## Macaca mulatta Destrin (DSTN) [H9EM17]

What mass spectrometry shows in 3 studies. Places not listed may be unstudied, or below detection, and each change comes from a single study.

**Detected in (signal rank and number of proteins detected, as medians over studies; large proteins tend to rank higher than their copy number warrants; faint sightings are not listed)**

  dorsolateral prefrontal cortex | rank 300 of 1100 (1 study)
  entorhinal cortex | rank 450 of 1300 (1 study)
  seminal plasma | rank 770 of 1600 (1 study)

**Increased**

  albumin-depleted amniotic fluid from pregnant rhesus macaques | gestation day 110 vs day 85 | 1.4-fold (n=7)

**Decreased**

  albumin-depleted amniotic fluid from pregnant rhesus macaques | gestation day 135 vs day 110 | 1.4-fold (n=7)